== Drosophila melanogaster CG9437 protein (hng1) ==

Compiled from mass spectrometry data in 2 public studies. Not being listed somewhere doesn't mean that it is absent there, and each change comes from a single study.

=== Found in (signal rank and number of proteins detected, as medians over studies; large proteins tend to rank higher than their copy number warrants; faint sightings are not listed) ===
• prepupa	rank 2500 of 6900 (1 study)
• larva	rank 2700 of 5000 (1 study)

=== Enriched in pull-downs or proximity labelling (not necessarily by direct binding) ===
• hangover-FLAG anti-FLAG IP vs untagged control anti-FLAG IP, in nuclear extracts of Drosophila S2 cells: 14-fold (n=3)
• hangover-GFP anti-GFP IP vs untagged control anti-GFP IP, in nuclear extracts of Drosophila S2 cells: quantified only in hangover-GFP IP (n=3)